== Polar metabolites and lipids in spleen of sedentary adult female F344 rats ==

Spleens were collected from six-month-old female Fischer 344 rats that served as sedentary controls in an endurance-training study. For eight weeks they were placed daily on a stationary treadmill to match the handling of trained animals. Tissue extracts were profiled by hydrophilic-interaction chromatography and positive-mode mass spectrometry, which favours amino acids, choline compounds, acylcarnitines and polar lipids.

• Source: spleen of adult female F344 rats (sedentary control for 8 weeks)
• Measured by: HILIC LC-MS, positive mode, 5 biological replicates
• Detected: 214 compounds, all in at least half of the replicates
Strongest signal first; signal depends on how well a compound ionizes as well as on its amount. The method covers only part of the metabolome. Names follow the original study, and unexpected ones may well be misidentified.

1. Phosphocholine
2. Leucine
3. Valine
4. Isoleucine
5. Phenylalanine
6. PC 36:2
7. Tryptophan
8. Carnitine
9. CAR 2:0
10. Tyrosine
11. SM 34:1;O2
12. Betaine
13. Glycerophosphocholine
14. beta-Alanine
15. ADMA
16. Nicotinamide
17. Taurine
18. PE 38:4
19. PE P-38:5
20. SM 40:1;O2
21. PE P-36:5
22. Adenosine
23. LPC 16:0
24. PC 30:0
25. PE P-38:6
26. PC O-36:5
27. Spermidine
28. Creatine
29. LPC 18:0
30. Choline
31. PE 36:4
32. SM with a 18:0 acyl chain
33. GABA
34. PE P-36:3
35. PC O-38:6
36. SDMA
37. CAR 16:0
38. PE 36:2
39. PE P-38:7
40. PC 34:3
41. PE P-40:7
42. Arginine
43. PE 34:0
44. Cer 18:1;O2/24:1
45. CAR 18:1
46. Glutamine
47. CAR 4:0
48. Proline
49. PE 34:2
50. Xanthosine
51. Lysine
52. Histidine
53. CAR 18:2
54. Glutamic acid
55. Inosine
56. Sphingosine
57. PE 40:6
58. Glutamyl-lysine
59. N6,N6,N6-Trimethyllysine
60. SM 38:1;O2
61. Pantothenic acid
62. CAR 18:0
63. Cytidine
64. CAR 3:0
65. PE 38:6
66. PE P-34:2
67. SM 34:2;O2
68. Cer 18:1;O2/16:0
69. Thymidine
70. PC P-38:7
71. Histamine
72. LPC 18:2
73. 5'-Methylthioadenosine
74. SM with a 18:1 acyl chain
75. LPE 18:0
76. Biliverdin
77. CAR 5:0
78. LPC 20:4
79. Gamma-butyrobetaine
80. Proline betaine
81. Aspartic acid
82. CAR 14:0
83. PC 32:2
84. Phytosphingosine
85. Bilirubin
86. CAR 20:4
87. LPC 18:1
88. 1-Methylguanosine
89. CAR 4:0;OH
90. N-Acetylserotonin
91. Serotonin
92. N-Acetylmethionine
93. N1-Acetylspermidine
94. Methylguanidine
95. Sphinganine
96. PE P-34:3
97. Creatinine
98. Alanine
99. Guanosine
100. LPE 20:4
101. Deoxycytidine
102. LPE 16:0
103. Methionine
104. LPC 20:3
105. CAR 14:1
106. Asparagine
107. Trigonelline
108. Citrulline
109. PC O-34:3
110. Hypotaurine
111. S-Adenosylhomocysteine
112. LPC P-18:1
113. LPC 22:6
114. CAR 3:0;DC
115. LPE 20:0
116. Xanthine
117. Agmatine
118. N-Acetylglutamine
119. 1-Methylnicotinamide
120. CAR 12:0
121. S-Adenosylmethionine
122. Ribothymidine
123. LPC 18:3
124. Glycine
125. 5-Methylcytosine
126. CAR 6:0
127. CAR 18:1;OH
128. CAR 8:0
129. Threonine
130. Linoleoyl ethanolamide
131. LPC 16:1
132. CAR 16:0;OH
133. LPC 24:0
134. 5-Methylcytidine
135. CAR 14:2
136. 3-Guanidinopropionic acid
137. CAR 10:0
138. LPC 14:0
139. Biopterin
140. 3-Methylhistidine
141. Putrescine
142. S-Methylcysteine S-oxide
143. Cystine
144. LPC 22:5
145. NMMA
146. LPE 22:6
147. C-Glycosyltryptophan
148. LPE 18:1
149. Glutathione
150. CAR 20:0
151. Serine
152. N4-Acetylcytidine
153. LPC 20:1
154. SM with a 14:0 acyl chain
155. Dimethylglycine
156. Hydroxyproline
157. LPC 22:4
158. N-Acetylornithine
159. Allantoin
160. N-Acetylleucine
161. 1-Methyladenosine
162. Thiamine
163. Uric acid
164. 5-Hydroxytryptophol
165. Ornithine
166. 7-Methylguanine
167. 4-Guanidinobutanoic acid
168. N-Acetylaspartic acid
169. CAR 12:1
170. Anserine
171. Pipecolic acid
172. Deoxyadenosine
173. N-Acetylhistidine
174. N1-Methyl-2-pyridone-5-carboxamide
175. LPE 18:3
176. Imidazolepropionic acid
177. N6,N6-Dimethyllysine
178. N6-Acetyllysine
179. Ala-Ala
180. Urocanic acid
181. LPC P-16:1
182. N-Acetylgalactosamine
183. Methionine sulfoxide
184. CAR 7:0
185. Arachidoyl ethanolamide
186. CAR 26:0
187. LPE 18:2
188. Guanidoacetic acid
189. N-Acetylputrescine
190. Leu-Gly
191. Homoarginine
192. N-Methylproline
193. Imidazoleacetic acid
194. CAR DC 3:0;Me
195. N-Lauroylglycine
196. 21-Deoxycortisol
197. CAR 5:1
198. N-alpha-Acetylarginine
199. N6-Methyllysine
200. Myristoleic acid
201. Pantothenol
202. 1-Methylhistamine
203. Acisoga
204. N-Acetylhistamine
205. Pro-Gly
206. Hippuric acid
207. Kynurenic acid
208. Homocitrulline
209. Acetylcholine
210. cAMP
211. Methylimidazoleacetic acid
212. N-Carbamoyl-beta-alanine
213. Cadaverine
214. N-Acetylalanine

Phosphocholine dominates the signal, followed by branched-chain and aromatic amino acids, which fits a cell-rich lymphoid tissue with active membrane synthesis. Because the spleen holds a large blood volume, heme breakdown products such as biliverdin and bilirubin partly reflect red-cell turnover and blood content. Peak areas depend on how well each compound ionizes, so they are not direct measures of concentration across different molecules.